Title: Saccharomyces cerevisiae Large ribosomal subunit protein uL5A (RPL11A)

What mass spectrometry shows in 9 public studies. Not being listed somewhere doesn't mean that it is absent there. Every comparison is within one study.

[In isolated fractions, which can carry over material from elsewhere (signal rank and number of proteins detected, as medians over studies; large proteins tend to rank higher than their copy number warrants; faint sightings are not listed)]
  cultured cells, 6,000 g pellet [rank 43 of 4000 (1 study)]
  cultured cells, 12,000 g pellet [rank 41 of 3600 (1 study)]
  cultured cells, 24,000 g pellet [rank 42 of 3400 (1 study)]
  cultured cells, 1,000 g pellet [rank 47 of 3900 (1 study)]
  cultured cells, 78,000 g pellet [rank 47 of 2800 (1 study)]
  cultured cells, 3,000 g pellet [rank 60 of 3900 (1 study)]
  cultured cells, cytosol [rank 57 of 2600 (1 study)]
  cultured cells, ribosomes [rank 50 of 1900 (1 study)]
  cultured cells, crude membranes [rank 95 of 3500 (1 study)]
  cultured cells, nucleus [rank 100 of 3300 (1 study)]
  cultured cells, chromatin [rank 130 of 4000 (1 study)]
  cultured cells, carbonate-washed membranes [rank 530 of 2900 (1 study)]

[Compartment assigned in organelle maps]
  ribosome [yeast cells]

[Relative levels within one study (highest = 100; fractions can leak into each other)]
  fractions of cultured cells: crude membranes 100, whole 48, carbonate-washed membranes 37, ER membranes, Rtn1 immunoisolation 29
  fractions of cultured cells: 78,000 g pellet 100, 24,000 g pellet 44, cytosol 35, 1,000 g pellet 28, down to 6,000 g pellet 21

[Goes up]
  Saccharomyces cerevisiae chemostat cultures at dilution rate 0.2 per hour; nitrogen limitation (C/N 50) vs carbon limitation: 1.7-fold (n=2)

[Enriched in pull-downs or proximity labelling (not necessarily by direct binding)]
  TAP pull-downs from Saccharomyces cerevisiae BY4741 cells grown in YPD; Prp43-TAP pull-down vs untagged control pull-down: 4.9-fold (n=4)

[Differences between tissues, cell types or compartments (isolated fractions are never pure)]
  Saccharomyces cerevisiae cells expressing Elo3 bait grown in SCD complete medium; Elo3-isolated ER membranes vs whole cell lysate: 9.7-fold lower (n=3)
  Saccharomyces cerevisiae cells expressing Rtn1 bait grown in SCD complete medium; Rtn1-isolated ER membranes vs whole cell lysate: 7.8-fold lower (n=3)